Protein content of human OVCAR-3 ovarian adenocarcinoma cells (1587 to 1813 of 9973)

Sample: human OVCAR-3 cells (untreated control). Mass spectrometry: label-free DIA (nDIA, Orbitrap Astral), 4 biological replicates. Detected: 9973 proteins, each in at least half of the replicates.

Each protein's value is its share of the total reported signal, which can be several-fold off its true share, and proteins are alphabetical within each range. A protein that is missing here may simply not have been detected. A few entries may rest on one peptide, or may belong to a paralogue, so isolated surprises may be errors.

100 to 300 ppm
Proteasomal ubiquitin receptor ADRM1 (ADRM1) [Q16186]; Aldehyde dehydrogenase X, mitochondrial (ALDH1B1) [P30837]; Ribosome biogenesis protein BRX1 homolog (BRIX1) [Q8TDN6]; Protein C10 (C12orf57) [Q99622]; Charged multivesicular body protein 4a (CHMP4A) [Q9BY43]; Charged multivesicular body protein 5 (CHMP5) [Q9NZZ3]; COMM domain-containing protein 4 (COMMD4) [Q9H0A8]; Oxygen-dependent coproporphyrinogen-III oxidase, mitochondrial (CPOX) [P36551]; Dipeptidyl peptidase 1 (CTSC) [P53634]; Protein diaphanous homolog 1 (DIAPH1) [O60610]; Importin subunit alpha-3 (KPNA4) [O00629]; U6 snRNA-associated Sm-like protein LSm6 (LSM6) [P62312]; Multiple inositol polyphosphate phosphatase 1 (MINPP1) [Q9UNW1]; Large ribosomal subunit protein bL17m (MRPL17) [Q9NRX2]; Large ribosomal subunit protein mL43 (MRPL43) [Q8N983]; Protein NipSnap homolog 1 (NIPSNAP1) [Q9BPW8]; Neurolysin, mitochondrial (NLN) [Q9BYT8]; GTPase NRas (NRAS) [P01111]; Protein RRP5 homolog (PDCD11) [Q14690]; Phosphoribosylformylglycinamidine synthase (PFAS) [O15067]; Prostaglandin F2 receptor negative regulator (PTGFRN) [Q9P2B2]; Transcriptional activator protein Pur-alpha (PURA) [Q00577]; Ras-related protein Rab-5B (RAB5B) [P61020]; mRNA export factor RAE1 (RAE1) [P78406]; Ran-binding protein 3 (RANBP3) [Q9H6Z4].
Regulator of microtubule dynamics protein 1 (RMDN1) [Q96DB5]; Replication protein A 14 kDa subunit (RPA3) [P35244]; Large ribosomal subunit protein eL43 (RPL37A) [P61513]; U3 small nucleolar RNA-interacting protein 2 (RRP9) [O43818]; Protein transport protein Sec23A (SEC23A) [Q15436]; SEC23-interacting protein (SEC23IP) [Q9Y6Y8]; Electrogenic aspartate/glutamate antiporter SLC25A12, mitochondrial (SLC25A12) [O75746]; SWI/SNF-related matrix-associated actin-dependent regulator of chromatin subfamily B member 1 (SMARCB1) [Q12824]; Transmembrane emp24 domain-containing protein 2 (TMED2) [Q15363]; Multifunctional methyltransferase subunit TRM112-like protein (TRMT112) [Q9UI30]; Translin-associated protein X (TSNAX) [Q99598]; Tubulin--tyrosine ligase-like protein 12 (TTLL12) [Q14166].

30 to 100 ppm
Alanyl-tRNA editing protein Aarsd1 (AARSD1) [Q9BTE6]; Golgi resident protein GCP60 (ACBD3) [Q9H3P7]; ADP-ribosylhydrolase ARH3 (ADPRS) [Q9NX46]; Glycogen debranching enzyme (AGL) [P35573]; Adenylate kinase 4, mitochondrial (AK4) [P27144]; Aldehyde dehydrogenase 1A1 (ALDH1A1) [P00352]; Aminopeptidase N (ANPEP) [P15144]; AP-3 complex subunit delta-1 (AP3D1) [O14617]; Brefeldin A-inhibited guanine nucleotide-exchange protein 1 (ARFGEF1) [Q9Y6D6]; Ubiquitin-like-conjugating enzyme ATG3 (ATG3) [Q9NT62]; Copper transport protein ATOX1 (ATOX1) [O00244]; Plasma membrane calcium-transporting ATPase 1 (ATP2B1) [P20020]; Branched-chain-amino-acid aminotransferase, cytosolic (BCAT1) [P54687]; BRO1 domain-containing protein BROX (BROX) [Q5VW32]; Cystathionine beta-synthase (CBS) [P35520]; Chromobox protein homolog 5 (CBX5) [P45973]; Cell division cycle and apoptosis regulator protein 1 (CCAR1) [Q8IX12]; Coiled-coil domain-containing protein 6 (CCDC6) [Q16204]; CD2 antigen cytoplasmic tail-binding protein 2 (CD2BP2) [O95400]; Cell division cycle 5-like protein (CDC5L) [Q99459].
CDP-diacylglycerol--inositol 3-phosphatidyltransferase (CDIPT) [O14735]; CUGBP Elav-like family member 1 (CELF1) [Q92879]; Ceramide synthase 2 (CERS2) [Q96G23]; Cingulin (CGN) [Q9P2M7]; Coiled-coil-helix-coiled-coil-helix domain-containing protein 2 (CHCHD2) [Q9Y6H1]; Protein cholesin (CHLSN) [Q9BRJ6]; Chromatin accessibility complex protein 1 (CHRAC1) [Q9NRG0]; Chromatin target of PRMT1 protein (CHTOP) [Q9Y3Y2]; CDGSH iron-sulfur domain-containing protein 2 (CISD2) [Q8N5K1]; Clustered mitochondria protein homolog (CLUH) [O75153]; COP9 signalosome complex subunit 3 (COPS3) [Q9UNS2]; Cytochrome c oxidase assembly protein COX20, mitochondrial (COX20) [Q5RI15]; Adapter molecule crk (CRK) [P46108]; Cysteine and glycine-rich protein 2 (CSRP2) [Q16527]; Cleavage stimulation factor subunit 3 (CSTF3) [Q12996]; Lysosomal protective protein (CTSA) [P10619]; Cullin-3 (CUL3) [Q13618]; NADH-cytochrome b5 reductase 1 (CYB5R1) [Q9UHQ9]; Dystroglycan 1 (DAG1) [Q14118]; Deoxycytidine kinase (DCK) [P27707].
Dynein axonemal heavy chain 5 (DNAH5) [Q8TE73]; DnaJ homolog subfamily A member 2 (DNAJA2) [O60884]; DNA (cytosine-5)-methyltransferase 1 (DNMT1) [P26358]; 5-hydroxymethyl-dUMP N-hydrolase (DNPH1) [O43598]; Dihydropyrimidinase-related protein 2 (DPYSL2) [Q16555]; Translation initiation factor eIF2B subunit gamma (EIF2B3) [Q9NR50]; Eukaryotic translation initiation factor 4E (EIF4E) [P06730]; Eukaryotic translation initiation factor 4 gamma 3 (EIF4G3) [O43432]; ER membrane protein complex subunit 1 (EMC1) [Q8N766]; Enolase-phosphatase E1 (ENOPH1) [Q9UHY7]; Ephrin type-A receptor 2 (EPHA2) [P29317]; Ephrin type-A receptor 7 (EPHA7) [Q15375]; Extended synaptotagmin-2 (ESYT2) [A0FGR8]; Exocyst complex component 4 (EXOC4) [Q96A65]; Constitutive coactivator of PPAR-gamma-like protein 1 (FAM120A) [Q9NZB2]; NADPH:adrenodoxin oxidoreductase, mitochondrial (FDXR) [P22570]; Peptidyl-prolyl cis-trans isomerase FKBP10 (FKBP10) [Q96AY3]; Peptidyl-prolyl cis-trans isomerase FKBP9 (FKBP9) [O95302]; Frataxin, mitochondrial (FXN) [Q16595]; Lysosomal alpha-glucosidase (GAA) [P10253].
GTPase-activating protein and VPS9 domain-containing protein 1 (GAPVD1) [Q14C86]; Transcriptional repressor p66-beta (GATAD2B) [Q8WXI9]; Gamma-glutamyl hydrolase (GGH) [Q92820]; Golgi apparatus protein 1 (GLG1) [Q92896]; Glia maturation factor beta (GMFB) [P60983]; N-acetylglucosamine-6-sulfatase (GNS) [P15586]; Glycogenin-1 (GYG1) [P46976]; Hexokinase-2 (HK2) [P52789]; Huntingtin-interacting protein K (HYPK) [Q9NX55]; Protein Red (IK) [Q13123]; 2-hydroxyacyl-CoA lyase 2 (ILVBL) [A1L0T0]; Integrin alpha-V (ITGAV) [P06756]; Isovaleryl-CoA dehydrogenase, mitochondrial (IVD) [P26440]; Importin subunit alpha-4 (KPNA3) [O00505]; Importin subunit alpha-6 (KPNA5) [O15131]; Utp12 domain-containing protein (LOC102724159) [A0A0B4J2E5]; Leucine-rich repeat flightless-interacting protein 1 (LRRFIP1) [Q32MZ4]; Protein LSM14 homolog A (LSM14A) [Q8ND56]; U6 snRNA-associated Sm-like protein LSm4 (LSM4) [Q9Y4Z0]; U6 snRNA-associated Sm-like protein LSm8 (LSM8) [O95777].
Lipolysis-stimulated lipoprotein receptor (LSR) [Q86X29]; Acyl-protein thioesterase 2 (LYPLA2) [O95372]; MAPK-interacting and spindle-stabilizing protein-like (MAPK1IP1L) [Q8NDC0]; Multiple coagulation factor deficiency protein 2 (MCFD2) [Q8NI22]; Protein MEMO1 (MEMO1) [Q9Y316]; Mannose-P-dolichol utilization defect 1 protein (MPDU1) [O75352]; Large ribosomal subunit protein uL1m (MRPL1) [Q9BYD6]; Large ribosomal subunit protein mL37 (MRPL37) [Q9BZE1]; Large ribosomal subunit protein mL45 (MRPL45) [Q9BRJ2]; Small ribosomal subunit protein uS2m (MRPS2) [Q9Y399]; Small ribosomal subunit protein mS22 (MRPS22) [P82650]; Myelin expression factor 2 (MYEF2) [Q9P2K5]; Unconventional myosin-Ib (MYO1B) [O43795]; N-alpha-acetyltransferase 25, NatB auxiliary subunit (NAA25) [Q14CX7]; Alpha-soluble NSF attachment protein (NAPA) [P54920]; Nicotinate phosphoribosyltransferase (NAPRT) [Q6XQN6]; Nck-associated protein 1 (NCKAP1) [Q9Y2A7]; Nicastrin (NCSTN) [Q92542]; Protein NDRG3 (NDRG3) [Q9UGV2]; NADH dehydrogenase [ubiquinone] 1 alpha subcomplex subunit 8 (NDUFA8) [P51970].
NADH dehydrogenase [ubiquinone] 1 beta subcomplex subunit 3 (NDUFB3) [O43676]; H/ACA ribonucleoprotein complex subunit 2 (NHP2) [Q9NX24]; 60S ribosome subunit biogenesis protein NIP7 homolog (NIP7) [Q9Y221]; NAD(P) transhydrogenase, mitochondrial (NNT) [Q13423]; Nucleolar protein 16 (NOP16) [Q9Y3C1]; NPC intracellular cholesterol transporter 2 (NPC2) [P61916]; Nardilysin (NRDC) [O43847]; 5'-nucleotidase domain-containing protein 1 (NT5DC1) [Q5TFE4]; FMR1-interacting protein NUFIP2 (NUFIP2) [Q7Z417]; Nuclear pore complex protein Nup133 (NUP133) [Q8WUM0]; Nuclear pore complex protein Nup153 (NUP153) [P49790]; 2-oxoglutarate dehydrogenase complex component E1 (OGDH) [Q02218]; Dynamin-like GTPase OPA1, mitochondrial (OPA1) [O60313]; Oxysterol-binding protein 1 (OSBP) [P22059]; Oligosaccharyltransferase complex subunit OSTC (OSTC) [Q9NRP0]; Osteoclast-stimulating factor 1 (OSTF1) [Q92882]; Prolyl 4-hydroxylase subunit alpha-1 (P4HA1) [P13674]; Lymphokine-activated killer T-cell-originated protein kinase (PBK) [Q96KB5]; Phosphoenolpyruvate carboxykinase [GTP], mitochondrial (PCK2) [Q16822]; PHD finger-like domain-containing protein 5A (PHF5A) [Q7RTV0].
PIH1 domain-containing protein 1 (PIH1D1) [Q9NWS0]; Procollagen-lysine,2-oxoglutarate 5-dioxygenase 2 (PLOD2) [O00469]; Pyridoxal phosphate homeostasis protein (PLPBP) [O94903]; Phosphomevalonate kinase (PMVK) [Q15126]; Podocalyxin (PODXL) [O00592]; DNA-directed RNA polymerase II subunit RPB2 (POLR2B) [P30876]; Peptidyl-prolyl cis-trans isomerase-like 3 (PPIL3) [Q9H2H8]; Protein phosphatase 1 regulatory subunit 7 (PPP1R7) [Q15435]; Serine/threonine-protein phosphatase 5 (PPP5C) [P53041]; Prolyl endopeptidase (PREP) [P48147]; U4/U6 small nuclear ribonucleoprotein Prp3 (PRPF3) [O43395]; Polypyrimidine tract-binding protein 3 (PTBP3) [O95758]; Inactive tyrosine-protein kinase 7 (PTK7) [Q13308]; Tyrosine-protein phosphatase non-receptor type 11 (PTPN11) [Q06124]; Pumilio homolog 3 (PUM3) [Q15397]; Pyrroline-5-carboxylate reductase 2 (PYCR2) [Q96C36]; Ras-related protein Rab-34 (RAB34) [Q9BZG1]; Ras-related protein Rab-35 (RAB35) [Q15286]; Guanine nucleotide exchange factor MSS4 (RABIF) [P47224]; DNA repair protein RAD50 (RAD50) [Q92878].
E3 ubiquitin-protein ligase RBX1 (RBX1) [P62877]; Replication factor C subunit 5 (RFC5) [P40937]; RANBP2-like and GRIP domain-containing protein 8 (RGPD8) [O14715]; RNA-binding protein with serine-rich domain 1 (RNPS1) [Q15287]; Ribosomal protein uL30-like (RPL7L1) [Q6DKI1]; Ribosomal RNA processing protein 1 homolog A (RRP1) [P56182]; RRP15-like protein (RRP15) [Q9Y3B9]; Ribosomal RNA processing protein 1 homolog B (RRP1B) [Q14684]; Remodeling and spacing factor 1 (RSF1) [Q96T23]; RNA polymerase-associated protein RTF1 homolog (RTF1) [Q92541]; Phosphatidylinositol-3-phosphatase SAC1 (SACM1L) [Q9NTJ5]; Scaffold attachment factor B1 (SAFB) [Q15424]; Histone deacetylase complex subunit SAP18 (SAP18) [O00422]; Spliceosome associated factor 3, U4/U6 recycling protein (SART3) [Q15020]; Ribosome maturation protein SBDS (SBDS) [Q9Y3A5]; Saccharopine dehydrogenase-like oxidoreductase (SCCPDH) [Q8NBX0]; Syndecan-1 (SDC1) [P18827]; Translocation protein SEC62 (SEC62) [Q99442]; Leukocyte elastase inhibitor (SERPINB1) [P30740]; Splicing factor 3A subunit 2 (SF3A2) [Q15428].
Monocarboxylate transporter 1 (SLC16A1) [P53985]; Solute carrier family 49 member 4 (SLC49A4) [Q96SL1]; SAFB-like transcription modulator (SLTM) [Q9NWH9]; Clathrin coat assembly protein AP180 (SNAP91) [O60641]; U5 small nuclear ribonucleoprotein 40 kDa protein (SNRNP40) [Q96DI7]; Serine/arginine-rich splicing factor 11 (SRSF11) [Q05519]; Translocon-associated protein subunit alpha (SSR1) [P43307]; Cohesin subunit SA-3 (STAG3) [Q9UJ98]; Dolichyl-diphosphooligosaccharide--protein glycosyltransferase subunit STT3B (STT3B) [Q8TCJ2]; E3 ubiquitin-protein ligase CHIP (STUB1) [Q9UNE7]; Sushi domain-containing protein 2 (SUSD2) [Q9UGT4]; Tapasin (TAPBP) [O15533]; Tubulin-specific chaperone C (TBCC) [Q15814]; Mitochondrial import inner membrane translocase subunit Tim8 A (TIMM8A) [O60220]; Thymidine kinase, cytosolic (TK1) [P04183]; Transketolase-like protein 2 (TKTL2) [Q9H0I9]; Protein disulfide-isomerase TMX3 (TMX3) [Q96JJ7]; Quinone oxidoreductase PIG3 (TP53I3) [Q53FA7]; Transformer-2 protein homolog alpha (TRA2A) [Q13595]; Translocating chain-associated membrane protein 1 (TRAM1) [Q15629].
Ubiquitin-conjugating enzyme E2 D3 (UBE2D3) [P61077]; E3 UFM1-protein ligase 1 (UFL1) [O94874]; WD repeat-containing protein 3 (WDR3) [Q9UNX4]; WD repeat-containing protein 36 (WDR36) [Q8NI36]; WD repeat-containing protein 5 (WDR5) [P61964]; WAP, Kazal, immunoglobulin, Kunitz and NTR domain-containing protein 2 (WFIKKN2) [Q8TEU8]; Exportin-7 (XPO7) [Q9UIA9]; ATP-dependent zinc metalloprotease YME1L1 (YME1L1) [Q96TA2]; YTH domain-containing family protein 3 (YTHDF3) [Q7Z739]; Zinc finger CCCH domain-containing protein 11A (ZC3H11A) [O75152].